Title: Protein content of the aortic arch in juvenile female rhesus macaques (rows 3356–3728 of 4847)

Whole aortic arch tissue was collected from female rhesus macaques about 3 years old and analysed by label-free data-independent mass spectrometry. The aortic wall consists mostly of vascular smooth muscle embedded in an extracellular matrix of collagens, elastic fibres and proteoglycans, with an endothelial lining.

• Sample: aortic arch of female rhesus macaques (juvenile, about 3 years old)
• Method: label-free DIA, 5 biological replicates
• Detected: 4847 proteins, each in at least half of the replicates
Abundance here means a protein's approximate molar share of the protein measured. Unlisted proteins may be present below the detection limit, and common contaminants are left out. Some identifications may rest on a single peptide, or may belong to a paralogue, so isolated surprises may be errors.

• CLPTM1 – CLPTM1 regulator of GABA type A receptor forward trafficking: 5 ppm
• A0A1D5R859: 5 ppm
• RCSD1 – RCSD domain containing 1: 5 ppm
• F7ASE5: 5 ppm
• SMAD4 – Mothers against decapentaplegic homolog: 5 ppm
• XPO7 – Exportin-7: 5 ppm
• EGK_06290 – RRM domain-containing protein: 5 ppm
• OCRL – Inositol polyphosphate 5-phosphatase OCRL: 5 ppm
• F6ZWZ7: 5 ppm
• G7MLU9: 4.9 ppm
• WDR5 – WD repeat domain 5: 4.9 ppm
• RPA3 – Replication protein A 14 kDa subunit: 4.9 ppm
• FGFR1 – Fibroblast growth factor receptor: 4.9 ppm
• DOCK11 – Dedicator of cytokinesis 11: 4.9 ppm
• UBXN7 – UBX domain-containing protein 7: 4.9 ppm
• ASAP2 – ArfGAP with SH3 domain, ankyrin repeat and PH domain 2: 4.9 ppm
• F7GUZ8: 4.9 ppm
• F6VCQ1: 4.9 ppm
• EGK_04242 – Serine/threonine-protein kinase TAO3: 4.9 ppm
• ITSN2 – Intersectin 2: 4.9 ppm
• STK3 – Serine/threonine-protein kinase 3: 4.9 ppm
• AHSA1 – Activator of 90 kDa heat shock protein ATPase homolog 1: 4.9 ppm
• GALNT16 – Polypeptide N-acetylgalactosaminyltransferase: 4.9 ppm
• TBC1D15 – TBC1 domain family member 15: 4.9 ppm
• PDCL – Phosducin-like protein: 4.9 ppm
• IQGAP2 – IQ motif containing GTPase activating protein 2: 4.9 ppm
• F6R5H2: 4.9 ppm
• A0A1D5R6A0: 4.9 ppm
• DAAM2 – Dishevelled associated activator of morphosis 2: 4.9 ppm
• NUDT9 – ADP-ribose pyrophosphatase, mitochondrial: 4.9 ppm
• MAP2K4 – Dual specificity mitogen-activated protein kinase kinase 4: 4.9 ppm
• BLOC1S3 – Biogenesis of lysosome-related organelles complex 1 subunit 3: 4.9 ppm
• CCDC80 – Coiled-coil domain-containing protein 80: 4.9 ppm
• TUBB3 – Tubulin beta chain: 4.9 ppm
• A0A1D5Q4C8: 4.9 ppm
• RGN – Regucalcin: 4.9 ppm
• DTD2 – D-aminoacyl-tRNA deacylase 2: 4.9 ppm
• PPFIA1 – PTPRF interacting protein alpha 1: 4.9 ppm
• A0A1D5R6C2: 4.9 ppm
• EGK_15423 – Histone deacetylase: 4.9 ppm
• WASHC5 – WASH complex subunit 5: 4.9 ppm
• ATE1 – Arginyl-tRNA--protein transferase 1: 4.8 ppm
• A0A1D5RJD8: 4.8 ppm
• F6U8Z4: 4.8 ppm
• PELO – Protein pelota homolog: 4.8 ppm
• F7EI81: 4.8 ppm
• GATAD2B – GATA zinc finger domain containing 2B: 4.8 ppm
• EGK_11226 – Oxygen-dependent coproporphyrinogen-III oxidase, mitochondrial: 4.8 ppm
• TNPO2 – Transportin 2: 4.8 ppm
• A0A1D5R0R4: 4.8 ppm
• GNPDA2 – Glucosamine-6-phosphate isomerase: 4.8 ppm
• CCNY – Cyclin Y: 4.8 ppm
• CHID1 – Chitinase domain-containing protein 1: 4.8 ppm
• A0A1D5QGJ6: 4.8 ppm
• VSIR – Platelet receptor Gi24: 4.8 ppm
• ARMC9 – LisH domain-containing protein ARMC9: 4.8 ppm
• EGK_08895 – Protein kinase C alpha type: 4.8 ppm
• GLA – Alpha-galactosidase: 4.8 ppm
• F6QCX2: 4.8 ppm
• ELP1 – Elongator complex protein 1: 4.8 ppm
• LGALSL – Galectin: 4.8 ppm
• EHBP1L1 – EH domain binding protein 1 like 1: 4.8 ppm
• ELMO1 – Engulfment and cell motility 1: 4.8 ppm
• A0A1D5QCF9: 4.8 ppm
• A0A1D5R645: 4.8 ppm
• A0A1D5QTJ7: 4.8 ppm
• EGK_19558 – Junctional cadherin 5 associated: 4.8 ppm
• SEC24D – SEC24 homolog D, COPII coat complex component: 4.8 ppm
• F7FLB4: 4.8 ppm
• CDK5RAP2 – CDK5 regulatory subunit-associated protein 2: 4.8 ppm
• EGK_02521 – GDP-fucose protein O-fucosyltransferase 1: 4.8 ppm
• EGK_09415 – Heat shock factor-binding protein 1: 4.8 ppm
• ABCB7 – Iron-sulfur clusters transporter ABCB7, mitochondrial: 4.8 ppm
• NCDN – Neurochondrin: 4.8 ppm
• RAD21 – RAD21 cohesin complex component: 4.8 ppm
• F6UHS5: 4.7 ppm
• CTBP2 – C-terminal-binding protein 2: 4.7 ppm
• KCTD10 – Potassium channel tetramerization domain containing 10: 4.7 ppm
• EGK_16061 – Bardet-Biedl syndrome 7 protein homolog: 4.7 ppm
• EGK_11856 – Methylcrotonoyl-CoA carboxylase subunit alpha, mitochondrial: 4.7 ppm
• COMMD8 – COMM domain containing 8: 4.7 ppm
• SLC39A14 – Metal cation symporter ZIP14: 4.7 ppm
• A0A1D5R9R3: 4.7 ppm
• RILPL2 – RILP-like protein 2: 4.7 ppm
• RANGAP1 – Ran GTPase-activating protein 1: 4.7 ppm
• SMYD5 – Protein-lysine N-trimethyltransferase SMYD5: 4.7 ppm
• ASMTL – N-acetylserotonin O-methyltransferase-like protein isoform 1: 4.7 ppm
• F7HS46: 4.7 ppm
• CPE – Carboxypeptidase E: 4.7 ppm
• FERMT3 – FERM domain containing kindlin 3: 4.7 ppm
• PARD3 – Partitioning defective 3 homolog: 4.7 ppm
• ADPRH – ADP-ribosylhydrolase ARH1: 4.7 ppm
• PIPOX – Peroxisomal sarcosine oxidase: 4.7 ppm
• EXOC5 – Exocyst complex component 5: 4.7 ppm
• MEF2D – Myocyte enhancer factor 2D: 4.7 ppm
• SLC1A4 – Amino acid transporter: 4.7 ppm
• S100A9 – Protein S100: 4.7 ppm
• RAPGEF2 – Rap guanine nucleotide exchange factor 2: 4.7 ppm
• PRKAG2 – Protein kinase AMP-activated non-catalytic subunit gamma 2: 4.7 ppm
• A0A1D5QY74: 4.7 ppm
• CUL4B – Cullin-4B: 4.7 ppm
• WDR11 – WD repeat-containing protein 11: 4.7 ppm
• CD276 – CD276 antigen: 4.7 ppm
• A0A1D5R5C9: 4.7 ppm
• CBFB – Core-binding factor subunit beta: 4.7 ppm
• DTD1 – D-aminoacyl-tRNA deacylase: 4.7 ppm
• NOP58 – Nucleolar protein 58: 4.6 ppm
• OARD1 – ADP-ribose glycohydrolase OARD1: 4.6 ppm
• MARCHF5 – E3 ubiquitin-protein ligase MARCHF5: 4.6 ppm
• A0A1D5QQI2: 4.6 ppm
• SCYL1 – N-terminal kinase-like protein: 4.6 ppm
• EGK_05773 – Vitamin K-dependent protein C: 4.6 ppm
• AUH – AU RNA binding methylglutaconyl-CoA hydratase: 4.6 ppm
• TRAPPC6B – Trafficking protein particle complex subunit 6B: 4.6 ppm
• UBXN6 – UBX domain-containing protein 6: 4.6 ppm
• CLIP2 – CAP-Gly domain containing linker protein 2: 4.6 ppm
• EGK_03208 – Ethanolamine kinase: 4.6 ppm
• FRG1 – Protein FRG1: 4.6 ppm
• MYLK – Myosin light chain kinase, smooth muscle: 4.6 ppm
• HSPBP1 – Hsp70-binding protein 1: 4.6 ppm
• XRN1 – 5'-3' exoribonuclease 1: 4.6 ppm
• CUEDC1 – CUE domain containing 1: 4.6 ppm
• F6XFW0: 4.6 ppm
• NECTIN2 – Nectin cell adhesion molecule 2: 4.6 ppm
• TCERG1 – Transcription elongation regulator 1: 4.6 ppm
• STON2 – Stonin-2: 4.6 ppm
• MEIS2 – Meis homeobox 2: 4.6 ppm
• NRBP1 – Nuclear receptor-binding protein: 4.6 ppm
• DHX36 – ATP-dependent DNA/RNA helicase DHX36: 4.6 ppm
• FOXC1 – Forkhead box C1: 4.6 ppm
• SLC17A5 – Sialin: 4.6 ppm
• NEMF – Ribosome quality control complex subunit NEMF: 4.6 ppm
• F7ALL1: 4.6 ppm
• DKC1 – H/ACA ribonucleoprotein complex subunit DKC1: 4.5 ppm
• H9ENN3: 4.5 ppm
• CTTNBP2NL – CTTNBP2 N-terminal like: 4.5 ppm
• MCEE – Methylmalonyl-CoA epimerase, mitochondrial: 4.5 ppm
• LOC106995287 – Vacuolar fusion protein CCZ1 homolog: 4.5 ppm
• TXLNA – Alpha-taxilin: 4.5 ppm
• TRADD – Tumor necrosis factor receptor type 1-associated DEATH domain protein: 4.5 ppm
• CD163 – Scavenger receptor cysteine-rich type 1 protein M130: 4.5 ppm
• PABPC5 – Polyadenylate-binding protein 5: 4.5 ppm
• SCARB2 – Scavenger receptor class B member 2: 4.5 ppm
• SPTLC2 – serine C-palmitoyltransferase: 4.5 ppm
• RTN2 – Reticulon: 4.5 ppm
• EIF2AK2 – Interferon-induced, double-stranded RNA-activated protein kinase: 4.5 ppm
• TANC1 – Protein TANC1 isoform 1: 4.5 ppm
• DOCK1 – Dedicator of cytokinesis 1: 4.5 ppm
• UBL4A – Ubiquitin like 4A: 4.5 ppm
• EPN3 – Epsin 3: 4.5 ppm
• EGK_14075 – Cadherin like and PC-esterase domain containing 1: 4.5 ppm
• A0A0H4LJN0 – Immunglobulin light chain variable region: 4.5 ppm
• HTATSF1 – 17S U2 SnRNP complex component HTATSF1: 4.5 ppm
• F6QQW8: 4.5 ppm
• ATP6V1D – V-type proton ATPase subunit D: 4.5 ppm
• A0A1D5Q9Q0: 4.5 ppm
• ENKD1 – Enkurin domain containing 1: 4.5 ppm
• PTGES3L – Alanyl-tRNA editing protein Aarsd1: 4.5 ppm
• TTC7B – Tetratricopeptide repeat protein 7B: 4.5 ppm
• A0A1D5QFW4: 4.5 ppm
• NMD3 – 60S ribosomal export protein NMD3: 4.5 ppm
• MMAA – Metabolism of cobalamin associated A: 4.5 ppm
• CBX3 – Chromobox 3: 4.5 ppm
• HTT – Huntingtin: 4.5 ppm
• IGSF8 – Immunoglobulin superfamily member 8: 4.4 ppm
• SNW1 – SNW domain-containing protein 1: 4.4 ppm
• A0A1D5QCQ2: 4.4 ppm
• A0A1D5QKE3: 4.4 ppm
• A0A1D5QMP9: 4.4 ppm
• A0A1D5Q150: 4.4 ppm
• A0A1D5QAC7: 4.4 ppm
• FAIM – Fas apoptotic inhibitory molecule 1: 4.4 ppm
• UROD – Uroporphyrinogen decarboxylase: 4.4 ppm
• A0A1D5QFQ1: 4.4 ppm
• NAE1 – NEDD8-activating enzyme E1 regulatory subunit: 4.4 ppm
• WDR83OS – Alpha-mannosidase: 4.4 ppm
• PMM2 – Phosphomannomutase: 4.4 ppm
• ARSB – Arylsulfatase B: 4.4 ppm
• TIMM22 – Mitochondrial import inner membrane translocase subunit TIM22: 4.4 ppm
• A0A1D5RAY5: 4.4 ppm
• ITGB4 – Integrin beta: 4.4 ppm
• LRRC1 – Leucine-rich repeat-containing protein 1: 4.4 ppm
• FRY – FRY microtubule binding protein: 4.4 ppm
• ATP2A3 – Calcium-transporting ATPase: 4.4 ppm
• F6Z7B1: 4.4 ppm
• TAF9B – TATA-box binding protein associated factor 9b: 4.4 ppm
• PPP1R3D – Protein phosphatase 1 regulatory subunit: 4.4 ppm
• F6U2S2: 4.4 ppm
• COQ6 – Ubiquinone biosynthesis monooxygenase COQ6, mitochondrial: 4.4 ppm
• A0A1D5Q1T0: 4.4 ppm
• EARS2 – Nondiscriminating glutamyl-tRNA synthetase EARS2, mitochondrial: 4.4 ppm
• EMC7 – Endoplasmic reticulum membrane protein complex subunit 7: 4.4 ppm
• FCSK – L-fucose kinase: 4.4 ppm
• PTGES2 – Prostaglandin E synthase 2: 4.4 ppm
• UGGT2 – UDP-glucose ceramide glucosyltransferase-like 1: 4.4 ppm
• CAPN5 – Calpain-5: 4.4 ppm
• PTPMT1 – Phosphatidylglycerophosphatase and protein-tyrosine phosphatase 1: 4.4 ppm
• DOCK9 – Dedicator of cytokinesis 9: 4.4 ppm
• EGK_01461 – Spectrin alpha chain, erythrocytic 1: 4.4 ppm
• EGK_09066 – N-sulfoglucosamine sulfohydrolase: 4.4 ppm
• IKBIP – Inhibitor of nuclear factor kappa-B kinase-interacting protein isoform 2: 4.4 ppm
• EGK_09567 – Collectin-12: 4.4 ppm
• LOC702827 – Gamma-aminobutyric acid receptor-associated protein: 4.3 ppm
• F6T9P0: 4.3 ppm
• ALKBH4 – AlkB homolog 4, lysine demethylase: 4.3 ppm
• G7NQ41: 4.3 ppm
• GATA6 – GATA binding protein 6: 4.3 ppm
• CD93 – Complement component C1q receptor: 4.3 ppm
• EGK_17028 – Synaptopodin: 4.3 ppm
• ERICH4 – 2-oxoisovalerate dehydrogenase subunit alpha: 4.3 ppm
• SRPK2 – SRSF protein kinase 2: 4.3 ppm
• A0A1D5Q2H6: 4.3 ppm
• EGK_05987 – U4/U6.U5 tri-snRNP-associated 110 kDa protein: 4.3 ppm
• MAP4 – Microtubule-associated protein: 4.3 ppm
• MIDEAS – Mitotic deacetylase associated SANT domain protein: 4.3 ppm
• A0A1D5Q7F3: 4.3 ppm
• CCDC50 – Coiled-coil domain containing 50: 4.3 ppm
• UBL5 – Ubiquitin-like protein 5: 4.3 ppm
• H6PD – Hexose-6-phosphate dehydrogenase/glucose 1-dehydrogenase: 4.3 ppm
• FRMPD1 – FERM and PDZ domain-containing protein 1: 4.3 ppm
• F6TKK7: 4.3 ppm
• SDSL – L-serine deaminase: 4.3 ppm
• GAB1 – GRB2 associated binding protein 1: 4.3 ppm
• MRPS24 – Upregulator of cell proliferation: 4.3 ppm
• FKBP7 – peptidylprolyl isomerase: 4.3 ppm
• CCDC47 – PAT complex subunit CCDC47: 4.3 ppm
• A0A1D5QSP8: 4.3 ppm
• WRNIP1 – ATPase WRNIP1: 4.3 ppm
• LRCH3 – Leucine rich repeats and calponin homology domain containing 3: 4.3 ppm
• A0A1D5Q107: 4.3 ppm
• TMEM70 – Transmembrane protein 70: 4.3 ppm
• FRMD8 – FERM domain-containing protein 8: 4.3 ppm
• COX19 – Cytochrome c oxidase assembly protein COX19: 4.3 ppm
• F7GZF7: 4.3 ppm
• A0A1D5R039: 4.3 ppm
• EGK_05904 – Large ribosomal subunit protein bL21m: 4.3 ppm
• GFAP – Glial fibrillary acidic protein: 4.3 ppm
• F7GK25: 4.3 ppm
• A0A1D5QTZ4: 4.3 ppm
• NFKB1 – Nuclear factor NF-kappa-B p105 subunit: 4.2 ppm
• LOC720399 – 3-keto-steroid reductase/17-beta-hydroxysteroid dehydrogenase 7: 4.2 ppm
• UBE2F – Ubiquitin conjugating enzyme E2 F (putative): 4.2 ppm
• A0A1D5Q7E8: 4.2 ppm
• F6UQX2: 4.2 ppm
• A0A1D5QMM3: 4.2 ppm
• AASS – Alpha-aminoadipic semialdehyde synthase, mitochondrial: 4.2 ppm
• EGK_15199 – E3 ubiquitin-protein ligase HACE1: 4.2 ppm
• F6R238: 4.2 ppm
• A0A1D5Q7W8: 4.2 ppm
• RING1 – E3 ubiquitin-protein ligase RING1: 4.2 ppm
• DPP9 – dipeptidyl-peptidase IV: 4.2 ppm
• EGK_05478 – Lysyl oxidase homolog: 4.2 ppm
• EGK_11038 – Leukocyte receptor cluster member 4: 4.2 ppm
• F7FF95: 4.2 ppm
• A0A1D5QL47: 4.2 ppm
• A0A1D5QEF1: 4.2 ppm
• EGK_20445 – non-specific serine/threonine protein kinase: 4.2 ppm
• TBC1D8B – TBC1 domain family member 8B: 4.2 ppm
• UBQLN4 – Ubiquilin-4: 4.2 ppm
• EGK_10058 – G-protein coupled receptors family 1 profile domain-containing protein: 4.2 ppm
• AUP1 – Lipid droplet-regulating VLDL assembly factor AUP1: 4.2 ppm
• EMC3 – ER membrane protein complex subunit 3: 4.2 ppm
• ARHGAP6 – Rho GTPase activating protein 6: 4.2 ppm
• F6YUM0: 4.2 ppm
• DIPK2A – Divergent protein kinase domain 2A: 4.2 ppm
• SRPRA – Signal recognition particle receptor subunit alpha: 4.2 ppm
• VPS52 – Vacuolar protein sorting-associated protein 52 homolog: 4.2 ppm
• CALCOCO2 – Calcium-binding and coiled-coil domain-containing protein 2: 4.2 ppm
• KTI12 – Protein KTI12 homolog: 4.2 ppm
• EGK_16596 – Ceramide transfer protein: 4.2 ppm
• PLCB4 – 1-phosphatidylinositol 4,5-bisphosphate phosphodiesterase: 4.2 ppm
• BCL2L1 – Bcl-2-like protein 1: 4.2 ppm
• NOP56 – Nucleolar protein 56: 4.2 ppm
• UCKL1 – Uridine-cytidine kinase: 4.2 ppm
• MMS19 – MMS19 nucleotide excision repair protein: 4.2 ppm
• F7HTP1: 4.2 ppm
• CLUH – Clustered mitochondria protein homolog: 4.2 ppm
• G3BP1 – Ras GTPase-activating protein-binding protein 1: 4.2 ppm
• SLC25A20 – Mitochondrial carnitine/acylcarnitine carrier protein: 4.2 ppm
• YIPF4 – Protein YIPF: 4.2 ppm
• GGH – folate gamma-glutamyl hydrolase: 4.2 ppm
• F7EEB8: 4.2 ppm
• A0A1D5R7H0: 4.1 ppm
• A0A1D5R1D9: 4.1 ppm
• F7EBS1: 4.1 ppm
• EGK_13027 – Synaptic vesicle membrane protein VAT-1-like protein-like protein: 4.1 ppm
• RNF181 – E3 ubiquitin-protein ligase RNF181: 4.1 ppm
• EGK_12823 – Ubiquinone biosynthesis protein: 4.1 ppm
• STK24 – Serine/threonine-protein kinase 24: 4.1 ppm
• RAB3GAP1 – Rab3 GTPase-activating protein catalytic subunit: 4.1 ppm
• ALG3 – Dol-P-Man:Man(5)GlcNAc(2)-PP-Dol alpha-1,3-mannosyltransferase: 4.1 ppm
• DARS2 – Aspartate--tRNA ligase, mitochondrial: 4.1 ppm
• ELANE – Elastase, neutrophil expressed: 4.1 ppm
• A0A1D5R733: 4.1 ppm
• COMMD7 – COMM domain containing 7: 4.1 ppm
• ERBIN – Erbb2 interacting protein: 4.1 ppm
• MYL1 – Myosin light chain 1/3, skeletal muscle isoform: 4.1 ppm
• NPTX2 – Neuronal pentraxin 2: 4.1 ppm
• ACBD6 – Acyl-CoA-binding domain-containing protein 6: 4.1 ppm
• CYBB – NADPH oxidase 2: 4.1 ppm
• RAB12 – Ras-related protein Rab-12: 4.1 ppm
• A0A0H4LDU1 – Immunglobulin light chain variable region: 4.1 ppm
• EGK_20087 – Protein FAM160B1: 4.1 ppm
• GTF3C4 – Ral transcription factor IIIC subunit 4: 4.1 ppm
• GRK5 – G protein-coupled receptor kinase: 4.1 ppm
• GGA2 – Golgi associated, gamma adaptin ear containing, ARF binding protein 2: 4.1 ppm
• TBC1D1 – TBC1 domain family member 1: 4.1 ppm
• MDC1 – Mediator of DNA damage checkpoint 1: 4.1 ppm
• LPIN1 – phosphatidate phosphatase: 4.1 ppm
• A0A1D5RDS4: 4.1 ppm
• CRYZL1 – Quinone oxidoreductase-like protein 1: 4.1 ppm
• MAPKAPK2 – non-specific serine/threonine protein kinase: 4.1 ppm
• HECTD1 – E3 ubiquitin-protein ligase: 4.1 ppm
• GTF3C3 – General transcription factor 3C polypeptide 3 isoform 1: 4.1 ppm
• KATNAL1 – Multifunctional fusion protein: 4.1 ppm
• A0A1D5QTZ1: 4 ppm
• RFC4 – Replication factor C subunit 4: 4 ppm
• UEVLD – UEV and lactate/malate dehyrogenase domains: 4 ppm
• KIF2A – Kinesin-like protein: 4 ppm
• FAM107B – Family with sequence similarity 107 member B: 4 ppm
• A0A1D5QW16: 4 ppm
• A0A1D5Q8Z2: 4 ppm
• DDHD2 – DDHD domain containing 2: 4 ppm
• EGK_18995 – Armadillo repeat-containing protein 1: 4 ppm
• A0A1D5QNG0: 4 ppm
• MRPS9 – Small ribosomal subunit protein uS9m: 4 ppm
• F7D7T3: 4 ppm
• CTSC – Dipeptidyl peptidase 1: 4 ppm
• NUP205 – Nucleoporin 205: 4 ppm
• A0A1D5RE15: 4 ppm
• EGK_12111 – Phosphoinositide 3-kinase regulatory subunit 4: 4 ppm
• ASCC2 – Activating signal cointegrator 1 complex subunit 2: 4 ppm
• A0A1D5Q6N8: 4 ppm
• A0A1D5QJ98: 4 ppm
• A0A1D5Q3Q7: 4 ppm
• ABCC9 – ATP binding cassette subfamily C member 9: 4 ppm
• OTUD6B – ubiquitinyl hydrolase 1: 4 ppm
• PEX11B – Peroxisomal biosis factor 11 beta: 4 ppm
• F1D888 – Anti-quaternary epitope monoclonal antibody light chain: 4 ppm
• EGK_03366 – Protein mago nashi-like protein 2: 4 ppm
• EGK_00143 – [histone H3]-lysine(9) N-methyltransferase: 4 ppm
• PHKA2 – Phosphorylase b kinase regulatory subunit: 4 ppm
• EGK_13993 – Immediate early response 3-interacting protein 1: 4 ppm
• CCDC3 – Coiled-coil domain containing 3: 4 ppm
• FHIT – Bis(5'-adenosyl)-triphosphatase: 4 ppm
• SNAP91 – Clathrin coat assembly protein AP180: 4 ppm
• A0A1D5RHL0: 4 ppm
• A0A1D5Q4Y0: 4 ppm
• ACSBG2 – Long-chain-fatty-acid--CoA ligase ACSBG2: 4 ppm
• A0A1D5Q6T1: 4 ppm
• A0A1D5R2V6: 4 ppm
• MGST1 – Microsomal glutathione S-transferase 1: 4 ppm
• EGK_00835 – Dedicator of cytokinesis protein 7: 4 ppm
• F6SXG0: 4 ppm
• A0A1D5RIB2: 4 ppm
• A0A1D5QXQ8: 4 ppm
• PTK2 – Focal adhesion kinase 1: 4 ppm
• NOL3 – Nucleolar protein 3: 4 ppm
• PRKCH – Protein kinase C: 4 ppm
• VPS53 – Vacuolar protein sorting-associated protein 53 homolog: 3.9 ppm
• CAMKK2 – calcium/calmodulin-dependent protein kinase: 3.9 ppm
• EGK_19347 – Transformation-related gene 16 protein: 3.9 ppm
• INF2 – Inverted formin-2: 3.9 ppm
• IGSF21 – Immunoglobulin superfamily member 21: 3.9 ppm
• A0A1D5QH55: 3.9 ppm
• A0A1D5Q911: 3.9 ppm
• MYL6B – Myosin light chain 6B: 3.9 ppm
• A0A1D5QIF1: 3.9 ppm
• PI4KA – Phosphatidylinositol 4-kinase alpha: 3.9 ppm
• F7H0J5: 3.9 ppm
• A0A1D5Q086 – Cap binding complex dependent translation initiation factor: 3.9 ppm
• ELAC2 – Zinc phosphodiesterase ELAC protein 2: 3.9 ppm
• DENND4C – DENN domain containing 4C: 3.9 ppm